**LOC110261008 – 17beta-estradiol 17-dehydrogenase in Sus scrofa**

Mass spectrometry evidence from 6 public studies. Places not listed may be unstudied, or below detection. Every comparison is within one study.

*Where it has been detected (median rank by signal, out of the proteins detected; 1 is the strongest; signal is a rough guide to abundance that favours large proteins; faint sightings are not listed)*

- stomach fundus	#250 of 2400 (1 study)
- liver	#470 of 3700 (2 studies, 220 to 730)
- duodenum	#680 of 3500 (1 study)
- stomach pylorus	#750 of 3000 (1 study)
- cecum	#2100 of 3500 (1 study)

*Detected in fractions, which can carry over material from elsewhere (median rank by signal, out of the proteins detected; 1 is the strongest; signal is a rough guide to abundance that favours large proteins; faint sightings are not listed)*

- liver, microsomes	#140 of 1800 (1 study)
- liver, microsomes	#430 of 1600 (1 study)

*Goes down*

- jejunum of 7-day-old piglets | PEDV infection vs uninfected control | 1.8× (n=7)

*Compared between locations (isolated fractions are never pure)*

- gastrointestinal mucus of adult pig | jejunum vs proximal colon | 1.5× higher (n=3)